Thioredoxin 2 (TRX2), Plasmodium falciparum

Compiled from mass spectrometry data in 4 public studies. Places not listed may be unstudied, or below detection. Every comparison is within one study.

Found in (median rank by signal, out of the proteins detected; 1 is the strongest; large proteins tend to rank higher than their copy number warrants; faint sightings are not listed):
asexual blood stage (Plasmodium falciparum with Homo sapiens)  rank 360 of 5900 (1 study)
gametocytes  rank 480 of 4300 (1 study)
cultured cells  rank 630 of 3800 (2 studies, 190 to 1100)
ookinetes  rank 740 of 1400 (1 study)